**Host proteins co-purifying with HA-tagged SARS-CoV-2 spike in human A549 lung cells**

Human A549 lung adenocarcinoma cells were transduced with a lentivirus expressing the SARS-CoV-2 spike (S) protein carrying an HA tag. Spike and the host proteins bound to it were pulled down from cell lysates with anti-HA beads and compared with pull-downs of unrelated HA-tagged control proteins or from non-transduced cells. Spike is the viral surface glycoprotein that binds the ACE2 receptor and drives membrane fusion.

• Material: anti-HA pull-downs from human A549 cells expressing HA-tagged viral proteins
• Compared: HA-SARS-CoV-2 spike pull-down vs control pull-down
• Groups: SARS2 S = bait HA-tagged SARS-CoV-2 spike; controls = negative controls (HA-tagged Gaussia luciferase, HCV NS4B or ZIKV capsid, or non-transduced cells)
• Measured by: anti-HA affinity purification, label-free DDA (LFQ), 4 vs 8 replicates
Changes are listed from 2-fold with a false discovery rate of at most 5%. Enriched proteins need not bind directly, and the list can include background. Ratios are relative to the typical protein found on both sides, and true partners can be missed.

Of 1794 proteins tested, 1 was enriched.

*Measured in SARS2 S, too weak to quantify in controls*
ZDHHC5: 4/4 replicates.

ZDHHC5 is a palmitoyl transferase, and the cysteine-rich cytoplasmic tail of coronavirus spike proteins is known to be palmitoylated, which makes this association biologically coherent. So few enriched proteins suggests the transmembrane spike was recovered with few stable partners under these lysis conditions.